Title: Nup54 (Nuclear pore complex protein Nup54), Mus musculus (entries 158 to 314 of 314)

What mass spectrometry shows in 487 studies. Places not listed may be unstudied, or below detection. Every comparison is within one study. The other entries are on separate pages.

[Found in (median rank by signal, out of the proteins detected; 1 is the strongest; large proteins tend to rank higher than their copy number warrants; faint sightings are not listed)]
  RAW264.7 cells (Mus musculus with Streptococcus suis); no. 1700 of 2800 (1 study)
  neural retina; no. 2500 of 6200 (2 studies)
  lung tumor; no. 2200 of 5000 (2 studies, 1500 to 2900)
  bEnd.3 cells; no. 2300 of 5300 (2 studies, 1900 to 2700)
  paw skin; no. 2700 of 6900 (2 studies)
  peritoneal exudate cells; no. 2200 of 4700 (1 study)
  forearm bone; no. 2600 of 6400 (1 study)
  mini-oocytes; no. 2500 of 6000 (1 study)
  femur; no. 2600 of 6200 (1 study)
  pancreatic epithelial cells; no. 2400 of 5400 (1 study)
  muscle-tendon junction; no. 1900 of 3400 (1 study)
  large intestine; no. 2800 of 7300 (1 study)
  CGR8 cells; no. 2500 of 6000 (1 study)
  alveolar type 2 cells; no. 2000 of 3700 (1 study)
  thoracic aorta; no. 2900 of 7900 (1 study)
  NCU10K cells; no. 2000 of 3600 (1 study)
  cortical thymic epithelial cells; no. 1800 of 2900 (1 study)
  cortical cultures (Mus musculus with Human alphaherpesvirus 1); no. 2100 of 4100 (1 study)
  gonadal adipose tissue; no. 2700 of 6400 (1 study)
  skin; no. 2500 of 5400 (2 studies, 1600 to 3400)
  calvaria; no. 2300 of 4600 (1 study)
  pelvis; no. 2600 of 6100 (1 study)
  glomerular endothelial cells; no. 2100 of 4000 (1 study)
  inhibitory forebrain neurons; no. 2100 of 3800 (1 study)
  liver endothelial cells; no. 2200 of 4100 (1 study)
  pericytes; no. 2400 of 5000 (1 study)
  3T3-L1 adipocytes; no. 1900 of 3000 (1 study)
  bone marrow monocytes; no. 2200 of 4100 (1 study)
  blood basophils; no. 2100 of 3700 (1 study)
  liver-recruited macrophages; no. 2300 of 4600 (1 study)
  pancreatic cancer organoids; no. 2500 of 5100 (1 study)
  cortical neurons (Mus musculus with West Nile virus); no. 2400 of 4800 (1 study)
  small intestine; no. 2900 of 6900 (1 study)
  pancreas; no. 3000 of 7400 (2 studies, 2900 to 3100)
  lung; no. 2800 of 6500 (12 studies, middle half 2600 to 3200)
  primary neurons; no. 3400 of 9200 (1 study)
  sublingual gland; no. 2200 of 3900 (1 study)
  cortical neurons; no. 2700 of 5800 (6 studies, 2200 to 3600)
  cortical cultures; no. 2300 of 4200 (1 study)
  bone marrow-derived dendritic cells; no. 2000 of 3200 (1 study)
  pancreatic islets; no. 3100 of 7200 (4 studies, 1600 to 3200)
  intestine; no. 3200 of 7800 (2 studies, 3000 to 3400)
  reprogrammed hepatocytes; no. 2300 of 3800 (1 study)
  thalamus; no. 3400 of 8800 (1 study)
  synovial fluid cells; no. 2100 of 3100 (1 study)
  retina; no. 2700 of 5400 (6 studies, 2100 to 4000)
  skeletal muscle; no. 2600 of 5100 (4 studies, 1800 to 3500)
  brown adipose tissue; no. 2900 of 6000 (5 studies, 2600 to 4400)
  gonadal white adipocytes; no. 3300 of 7600 (1 study)
  tendon; no. 2300 of 3600 (1 study)
  mesangial cells; no. 2200 of 3500 (1 study)
  full-grown oocytes; no. 2100 of 3200 (2 studies, 1400 to 2800)
  iKras PDAC cells; no. 2700 of 5100 (1 study)
  visceral adipose tissue; no. 3000 of 6300 (2 studies, 2000 to 4100)
  primary hepatocytes; no. 2700 of 4900 (2 studies)
  stomach; no. 3300 of 7700 (3 studies, 3000 to 4300)
  kidney; no. 2900 of 5900 (17 studies, middle half 2700 to 3500)
  heart left ventricle; no. 2600 of 4600 (2 studies, 2300 to 2900)
  dorsal root ganglion; no. 3400 of 7900 (3 studies, 2700 to 3500)
  calvarial osteoblasts; no. 2700 of 4800 (1 study)
  osteoclasts; no. 2300 of 3500 (1 study)
  lens; no. 2200 of 3200 (1 study)
  glomerulus; no. 3300 of 7400 (2 studies, 3300 to 3400)
  submandibular gland; no. 2400 of 3900 (1 study)
  GT1-7 cells; no. 2400 of 3700 (1 study)
  subcutaneous adipose tissue; no. 3100 of 6200 (2 studies, 2300 to 4000)
  muscle; no. 2400 of 3500 (1 study)
  left atrium; no. 3000 of 5500 (1 study)
  liver; no. 3100 of 5700 (43 studies, middle half 2500 to 3400)
  hippocampal neurons; no. 3500 of 7300 (2 studies, 3200 to 3900)
  hippocampus; no. 3400 of 6600 (10 studies, middle half 3100 to 3900)
  right atrium; no. 3100 of 5500 (2 studies)
  heart; no. 2900 of 4800 (12 studies, middle half 2300 to 3200)
  striatum; no. 3600 of 7200 (4 studies, 2800 to 4000)
  right ventricle; no. 3000 of 5100 (1 study)
  midbrain; no. 3100 of 5100 (1 study)
  ileum; no. 3300 of 6100 (1 study)
  cerebellum; no. 3500 of 6600 (5 studies, 3100 to 3900)
  Paneth cells; no. 2900 of 4600 (1 study)
  left ventricle; no. 3100 of 5100 (2 studies, 2800 to 3400)
  cerebral cortex; no. 3500 of 6700 (6 studies, 2900 to 4400)
  Paneth cells (Mus musculus with Salmonella enterica); no. 2900 of 4600 (1 study)
  distal colon; no. 3400 of 6000 (1 study)
  proximal colon; no. 3400 of 5900 (1 study)
  prefrontal cortex; no. 3600 of 6300 (2 studies, 3300 to 3800)
  sciatic nerve; no. 3800 of 7000 (3 studies, 3100 to 3900)
  soleus muscle; no. 3300 of 5000 (3 studies, 1900 to 3300)
  aorta; no. 3200 of 4800 (1 study)
  epididymal white adipose tissue; no. 3400 of 5500 (4 studies, 2600 to 3600)
  kidney tubules; no. 3600 of 6100 (2 studies, 3300 to 4000)
  nucleus accumbens; no. 3400 of 5400 (1 study)
  hypothalamus; no. 4000 of 7100 (3 studies, 3300 to 4000)
  adipose tissue; no. 3800 of 6500 (1 study)
  subcutaneous white adipose tissue; no. 3700 of 6100 (3 studies, 2900 to 3800)
  brain; no. 3700 of 6000 (23 studies, middle half 2800 to 4000)
  cancer-associated fibroblasts; no. 3600 of 5500 (1 study)
  spinal cord macrophages; no. 4400 of 8400 (1 study)
  blood myeloid cells; no. 4000 of 6000 (1 study)

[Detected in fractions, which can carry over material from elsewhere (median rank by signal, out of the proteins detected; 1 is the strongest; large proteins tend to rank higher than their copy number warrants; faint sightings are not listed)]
  brain, pericentric heterochromatin; no. 120 of 2800 (1 study)
  liver, pericentric heterochromatin; no. 130 of 2100 (1 study)
  mesothelial cells, membranes; no. 430 of 6000 (1 study)
  brain, nucleus; no. 340 of 3100 (1 study)
  small intestinal epithelial cells, membranes; no. 520 of 6400 (1 study)
  Engelbreth-Holm-Swarm sarcoma, extracellular matrix; no. 260 of 1600 (1 study)
  embryonic stem cells, nuclear extract; no. 450 of 3800 (1 study)
  pluripotent stem cells, chromatin; no. 540 of 5600 (1 study)
  C2C12 cells, nucleus; no. 570 of 5800 (1 study)
  liver, nucleus; no. 400 of 2800 (1 study)
  hepatic stellate cells, membranes; no. 550 of 3900 (1 study)
  embryonic stem cells, nucleus; no. 620 of 4900 (2 studies, 570 to 670)
  kidney, nuclear extract; no. 760 of 7200 (1 study)
  early differentiated embryonic stem cells, chromatin; no. 620 of 4200 (1 study)
  embryonic stem cells, chromatin; no. 630 of 3500 (5 studies, 550 to 970)
  stem cells, chromatin; no. 730 of 4600 (1 study)
  leptotene/zygotene spermatocytes, chromatin; no. 470 of 1700 (1 study)
  epiblast stem cells, chromatin; no. 740 of 4000 (1 study)
  liver, nuclear extract; no. 960 of 6500 (1 study)
  bone marrow, membranes; no. 1400 of 8500 (1 study)
  brain endothelial cells, extracellular vesicles; no. 1000 of 4900 (1 study)
  pancreas, soluble fraction; no. 1100 of 4000 (1 study)
  C2C12 cells, cytoplasm; no. 1500 of 6900 (1 study)
  lung, nuclear extract; no. 1600 of 7400 (1 study)

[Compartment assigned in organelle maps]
  nucleus, non-chromatin; E14TG2a cells
  nucleus, including nuclear pore complex; cortical neurons
  nuclear pore complex/nuclear; primary neurons
  nucleus; liver

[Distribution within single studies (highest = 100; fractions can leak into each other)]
  brain pericentric heterochromatin 100, liver pericentric heterochromatin 85, brain nucleus 29, liver nucleus 27
  microglia 100, BV-2 cells 61, cultured microglia 34
  paw skin 100, dorsal root ganglion 72, sciatic nerve 53, dorsal spinal cord 40
  fractions of neural stem cells: nucleus 100, whole 34, cytosol 5
  fractions of 4T1 cells: 2800 g pellet 100, large extracellular vesicles 52, blebbisomes 49, small extracellular vesicles 23, down to motile vesicles 23

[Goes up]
  blastocysts from C57BL/6J female x PWK/PhJ male mice, cultured in vitro from 8-cell embryos vs full-grown oocytes of C57BL/6J female mice | blastocyst vs full-grown oocyte | 1.9x (n=2)
  primary CD4+ T cells from mice transduced with an empty vector | CD3/CD28 activation for 48 h vs non-stimulated, empty vector | 1.5x (n=4)
  mouse embryonic fibroblasts and early iPSC colonies during reprogramming with Yamanaka factors | CYLD-deficient vs wild-type, day 3 of reprogramming | 1.7x (n=3)
  mouse embryonic fibroblasts and early iPSC colonies during reprogramming with Yamanaka factors | CYLD-deficient vs wild-type, day 4 of reprogramming | 1.8x (n=3)
  heart tissue of mice | heterozygous Chchd10 mutant knock-in vs wild type | 1.4x (n=4)
  kidney of adult male C57Bl6 mice | 30% caloric restriction vs ad libitum feeding, both with vehicle | quantified only in restriction + vehicle (n=5)
  oocyte-like cells (mini-oocytes) induced in culture from mouse embryonic stem cells vs fully grown oocytes collected from ovaries of mice | 4F mini-oocytes (day 21) vs in vivo fully grown oocytes | 2.1x (n=3)
  oocyte-like cells (mini-oocytes) induced in culture from mouse embryonic stem cells vs fully grown oocytes collected from ovaries of mice | 8F mini-oocytes (day 21) vs in vivo fully grown oocytes | 2.3x (n=3)
  mouse NIH-3T3 fibroblasts | valinomycin with oleic acid vs valinomycin alone | quantified only in Valinomycin + oleic acid (n=3)
  primary hepatocytes isolated from liver of adult male C57BL/6NTac mice and 2D-cultured vs liver of adult male C57BL/6NTac mice | 24 h 2D culture of primary hepatocytes vs whole liver | 2.1x (n=8)

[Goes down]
  membrane fraction of bone marrow cells from INR leukemic mice co-cultured with bone marrow endothelial cells | Compound 27 Elovl1 inhibitor (7 days) vs vehicle | 6x (n=3)
  cultured primary mouse mast cells | IgE and IL-4 vs untreated | 1.6x (n=4)
  oocytes isolated from mouse ovaries | postnatal day 5 vs day 2 | 1.9x (n=6)
  oocytes isolated from mouse ovaries | postnatal day 15 vs day 10 | 1.5x (n=6)

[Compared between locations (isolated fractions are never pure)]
  extracellular vesicles from mouse 4T1 breast cancer cells | MoVes vs large EVs | 2.5x lower (n=3)
  Mus musculus | brain capillary fraction vs whole brain lysate | 2.3x higher (n=4)
  Mus musculus | isolated brain endothelial cells vs full brain tissue | 3.9x higher (n=4)
  Mus musculus | dentate gyrus granule cells vs CA pyramidal cells | 1.6x higher (n=2)
  Mus musculus | dorsal spinal cord vs dorsal root ganglia | 1.8x lower (n=6)
  Mus musculus nuclear extract | lung vs liver, ZT7 | 2.1x lower (n=3)
  mouse neural stem cells | nucleus vs whole cell input | 3x higher (n=4)
  mouse neural stem cells | nucleus vs cytosol | 20x higher (n=4)
  Mus musculus | outer nuclear layer vs photoreceptor segments, in control mice | 9.8x higher (n=6)
  Mus musculus T-cell blasts | exosomes vs parental cell lysate | 150x lower (n=3)
  Mus musculus T-cell blasts | TIS vs parental cell lysate | 30x lower (n=3)
  Mus musculus T-cell blasts | exosomes vs parental cell lysate | 10x lower (n=3)